# Tssc4 – U5 small nuclear ribonucleoprotein TSSC4 in Mus musculus

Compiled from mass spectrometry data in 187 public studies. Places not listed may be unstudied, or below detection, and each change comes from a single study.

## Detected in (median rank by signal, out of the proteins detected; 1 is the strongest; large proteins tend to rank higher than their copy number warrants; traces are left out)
  CGR8 cells; #1400 of 6000 (1 study)
  lung tumor-derived cells; #940 of 1800 (1 study)
  bone marrow inflammatory monocytes; #1900 of 6700 (1 study)
  ovary; #2400 of 7900 (1 study)
  pancreatic islets; #2300 of 7200 (4 studies, 2100 to 3100)
  BMA3.1A7 cells; #2100 of 5500 (1 study)
  induced regulatory T cells; #1800 of 3800 (1 study)
  femur; #2400 of 6200 (1 study)
  activated CD4+ T cells; #2100 of 4600 (2 studies, 1900 to 2300)
  pluripotent stem cells; #2600 of 7000 (1 study)
  retinal progenitor cells; #2300 of 4700 (1 study)
  pelvis; #2700 of 6100 (1 study)
  neuroblastoma tumor; #3200 of 8200 (2 studies, 2800 to 3600)
  pancreatic cancer cells; #3000 of 7100 (1 study)
  small cell lung cancer cells; #2700 of 5700 (1 study)
  naive CD4+ T cells; #2400 of 4200 (2 studies, 1900 to 2800)
  pancreatic epithelial cells; #2700 of 5400 (1 study)
  forearm bone; #3000 of 6400 (1 study)
  immortalized bone marrow-derived macrophages; #2700 of 5400 (2 studies, 2700 to 2800)
  GT1-7 cells; #2300 of 3700 (1 study)
  intestine; #3300 of 7600 (3 studies, 2600 to 4000)
  microglia; #3000 of 6300 (5 studies, 2700 to 4400)
  lineage-negative bone marrow cells; #2400 of 4000 (1 study)
  pancreas; #3300 of 7400 (2 studies, 3000 to 3600)
  embryonic cerebral cortex; #3000 of 6200 (2 studies, 2700 to 3300)
  lung tumor; #2600 of 4400 (1 study)
  thymus; #3500 of 7900 (2 studies, 3300 to 3700)
  MEF cells; #2800 of 5100 (1 study)
  intestinal crypts; #2500 of 4100 (1 study)
  large intestine; #3400 of 7300 (1 study)
  CD4+ T cells; #3100 of 6100 (5 studies, 2400 to 3300)
  MH22a cells; #3200 of 6300 (1 study)
  Neuro-2a cells; #3400 of 7200 (2 studies, 2600 to 4200)
  AML cells; #3000 of 5600 (1 study)
  T cells; #3400 of 6800 (2 studies, 2900 to 3800)
  pancreatic cancer organoids; #2900 of 5100 (1 study)
  round spermatids; #3200 of 6100 (2 studies, 2900 to 3600)
  embryonic stem cells; #3200 of 6100 (9 studies, middle half 2800 to 4200)
  naive CD8+ T cells; #2700 of 4300 (1 study)
  Hepa 1-6 cells; #3300 of 6100 (2 studies, 1900 to 4600)
  inhibitory forebrain neurons; #2600 of 3800 (1 study)
  CD8+ T cells; #3500 of 6700 (9 studies, middle half 2900 to 3700)
  RAW264.7 cells; #3300 of 5700 (2 studies, 3200 to 3300)
  spleen; #3800 of 7900 (6 studies, 3000 to 4500)
  liver sinusoidal endothelial cells; #3500 of 6500 (1 study)
  marginal zone B cells; #3000 of 4900 (1 study)
  spinal cord neural stem cells; #3200 of 5400 (1 study)
  splenic marginal zone B cells; #3000 of 4900 (1 study)
  activated splenocytes; #3100 of 5000 (1 study)
  gonadal adipose tissue; #3500 of 6400 (1 study)
  astrocytes; #3600 of 6800 (2 studies, 3500 to 3700)
  mIMCD-3 cells; #3100 of 5100 (2 studies, 2900 to 3400)
  hepatoma cells; #4100 of 8600 (1 study)
  embryonic fibroblasts; #3700 of 6900 (8 studies, middle half 3400 to 4500)
  cortical neurons; #3700 of 6900 (3 studies, 2700 to 5600)
  anterior presomitic mesoderm; #3900 of 7500 (1 study)
  Ba/F3 cells; #3300 of 5300 (2 studies, 3200 to 3400)
  posterior presomitic mesoderm; #3900 of 7400 (1 study)
  somites; #3900 of 7500 (1 study)
  cytotoxic T cells; #3700 of 6700 (4 studies, 3500 to 3800)
  kidney glomerulus; #4300 of 8800 (1 study)
  liver; #3700 of 6600 (19 studies, middle half 3000 to 4600)
  hepatocytes; #3500 of 5900 (2 studies, 1900 to 5100)
  B cells; #3600 of 6000 (1 study)
  MIN6 cells; #3400 of 5600 (2 studies, 1900 to 5000)
  retina; #3400 of 5300 (4 studies, 1300 to 3600)
  BV-2 cells; #4200 of 8100 (1 study)
  bone marrow-derived macrophages; #3700 of 6200 (4 studies, 3000 to 4400)
  stomach; #4200 of 7700 (2 studies, 3900 to 4500)
  Th2 cells; #4000 of 7200 (2 studies, 3700 to 4400)
  glomerulus; #3800 of 6300 (3 studies, 2500 to 5200)
  heart; #3700 of 5900 (2 studies, 3100 to 4200)
  spermatogonia; #3700 of 5900 (2 studies, 3000 to 4400)
  spleen B cells; #3700 of 5900 (2 studies, 3500 to 3900)
  primary myoblasts; #3700 of 6000 (1 study)
  subcutaneous white adipose tissue; #4100 of 7100 (2 studies, 3200 to 4900)
  bone marrow; #4200 of 7600 (2 studies, 3400 to 5000)
  blood progenitor cells; #4400 of 8300 (1 study)
  lung; #4500 of 8400 (5 studies, 2000 to 5500)
  cancer-associated fibroblasts; #3600 of 5500 (1 study)
  J774A.1 cells; #3800 of 5900 (1 study)
  cerebral cortex; #4000 of 6500 (2 studies, 3600 to 4400)
  lung adenocarcinoma cells; #3700 of 5500 (1 study)
  cardiac outflow tract; #3900 of 6200 (1 study)
  activated B cells; #4400 of 7800 (2 studies, 4200 to 4700)
  testis; #4600 of 8400 (3 studies, 3900 to 5600)
  fibroblasts; #4600 of 7900 (1 study)
  muscle stem cells; #4300 of 6900 (1 study)
  IMG microglial cells; #4700 of 8100 (1 study)
  kidney; #4000 of 5900 (5 studies, 2800 to 5400)
  cultured microglia; #4400 of 7000 (1 study)
  brain; #4700 of 8100 (6 studies, 2400 to 5800)
  glomeruli; #5200 of 9700 (1 study)
  hippocampus; #4400 of 6700 (3 studies, 2800 to 5300)
  skeletal muscle; #4600 of 7500 (2 studies, 3600 to 5700)
  B16-F10 cells; #4700 of 7400 (1 study)
  cerebellum; #4600 of 7000 (2 studies, 4400 to 4700)
  lymph node T cells; #4600 of 7000 (1 study)
  hematopoietic progenitor cells; #4500 of 6600 (1 study)
  NIH-3T3 cells; #4500 of 6800 (1 study)
  embryo head; #4900 of 7400 (1 study)
  peritoneal macrophages; #4700 of 6800 (1 study)
  forebrain; #5000 of 7600 (1 study)
  colon; #5800 of 9400 (2 studies, 5500 to 6000)

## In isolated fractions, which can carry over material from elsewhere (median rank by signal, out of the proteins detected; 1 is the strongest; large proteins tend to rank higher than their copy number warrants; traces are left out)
  bone marrow, cytoplasm; #1800 of 7300 (1 study)

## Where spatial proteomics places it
  cytoplasm; liver

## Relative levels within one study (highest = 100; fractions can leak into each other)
  microglia 100, BV-2 cells 37, cultured microglia 27
  liver 100, kidney 70, bone marrow 55, large intestine 55, down to lung 34
  fractions of neural stem cells: cytosol 100, whole 52, nucleus 20

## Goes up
  immortalized mouse macrophages (wild type); LPS (6 h) vs untreated: 3.9-fold (n=3)
  immortalized mouse macrophages with CRISPR MARCKS knockout; LPS (6 h) vs untreated, in MARCKS knockout cells: 4.4-fold (n=3)
  intestinal epithelial cells isolated from the colon of mice; wild-type Citrobacter rodentium infection vs uninfected: 1.6-fold (n=2)
  distant normal liver tissue of mice with hepatocellular carcinoma; HCC recurrence vs no recurrence: 1.6-fold (n=7)

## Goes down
  primary B cells from mouse lymph nodes, activated in culture; rapamycin vs no rapamycin, both with anti-IgM + anti-CD40 + IL-4: 2.1-fold (n=3)
  membrane fraction of bone marrow cells from INR leukemic mice co-cultured with bone marrow endothelial cells; Compound 27 Elovl1 inhibitor (7 days) vs vehicle: 1.7-fold (n=3)
  brain of C57BL/6J mice; 4 weeks vs 1 week of age: 1.5-fold (n=9)
  mouse embryonic fibroblasts and early iPSC colonies during reprogramming with Yamanaka factors; CYLD-deficient vs wild-type, day 3 of reprogramming: 2.3-fold (n=3)
  mouse embryonic fibroblasts and early iPSC colonies during reprogramming with Yamanaka factors; CYLD-deficient vs wild-type, day 4 of reprogramming: 1.9-fold (n=3)
  kidney of C57BL/6J mice; 4 weeks vs 1 week of age: 1.7-fold (n=10)
  mouse lung tumor-derived cells expressing Eml4-Alk variant 1; alectinib vs DMSO: quantified only in V1 DMSO (n=4)
  mouse embryonic fibroblast (MEF) cells; osmotic stress (sucrose 450 mosm/L, 24 h) vs control medium, both mock transfected: 1.9-fold (n=5)
  mouse embryonic fibroblast (MEF) cells; osmotic stress (sucrose 450 mosm/L, 24 h) vs control medium, both Bpgm knockdown: 1.8-fold (n=5)
  oocytes isolated from mouse ovaries; postnatal day 5 vs day 2: 2-fold (n=6)
  pancreatic islets of female mice; beta-cell Vps41 knockout vs floxed control: 2-fold (n=3)

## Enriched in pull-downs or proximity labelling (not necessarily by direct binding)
  biotin-phenol proximity-labeled streptavidin pull-downs from AAV-infected primary mouse cortical neurons; APEX2-CDK3 proximity labeling vs control AAV: quantified only in APEX2-CDK3 (n=3)
  pull-downs with avidin beads from mouse liver lysate; RACK2 pull-down vs beads without RACK2, both with 10 uM KIKIC peptide: 2.5-fold (n=2)

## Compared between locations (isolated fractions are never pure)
  Mus musculus nuclear extract; lung vs liver, ZT7: 2.8-fold lower (n=3)
  mouse neural stem cells; nucleus vs whole cell input: 2.5-fold lower (n=4)
  mouse neural stem cells; nucleus vs cytosol: 5.2-fold lower (n=4)

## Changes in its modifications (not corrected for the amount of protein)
  S316 phosphorylation (Q9JHE7): ULK1/ULK2 double knockout mouse embryonic fibroblasts; HBSS starvation (1 h) vs fed DMEM, in ULK1-re-expressing cells: 1.5-fold higher (n=5)
  S316 phosphorylation (Q9JHE7): mouse embryonic stem cells grown in SILAC medium; cisplatin (5 µM, 4 h) vs untreated: 2.1-fold higher (n=6)
  S316 phosphorylation (Q9JHE7): mouse embryonic stem cells grown in SILAC medium; etoposide (0.5 µM, 4 h) vs untreated: 1.8-fold higher (n=2)
  T124 phosphorylation (Q9JHE7): mouse 3T3-L1 adipocytes differentiated in culture; chronic insulin vs untreated, both insulin-stimulated: 1.7-fold higher (n=4)
  T124 phosphorylation (Q9JHE7): mouse NMuMG mammary epithelial cells stably expressing the indicated construct; Fgfr2 lacking exon 18 overexpression vs GFP: 1.9-fold lower (n=4)
  T124 phosphorylation (Q9JHE7): mouse NMuMG mammary epithelial cells stably expressing the indicated construct; Fgfr2 lacking exon 18 fused to Bicc1 vs full-length Fgfr2 fused to Bicc1: 1.6-fold lower (n=3)